## clpP1, ATP-dependent Clp protease proteolytic subunit 1, Streptomyces coelicolor [Q9F315]

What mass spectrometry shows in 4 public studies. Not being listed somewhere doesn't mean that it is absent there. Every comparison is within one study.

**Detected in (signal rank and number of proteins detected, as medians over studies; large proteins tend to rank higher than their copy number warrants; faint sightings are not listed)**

• cultured cells | no. 81 of 1900 (4 studies, 18 to 380)

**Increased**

• atrA overexpression vs empty vector, both in scbA deletion strain, 27 h [Streptomyces coelicolor A3(2) scbA deletion strains grown on solid 79NG medium]: 1.9x (n=3)

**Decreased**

• strain 9H1A vs wild type [Streptomyces coelicolor colonies grown on SFM agar]: 1.8x (n=3)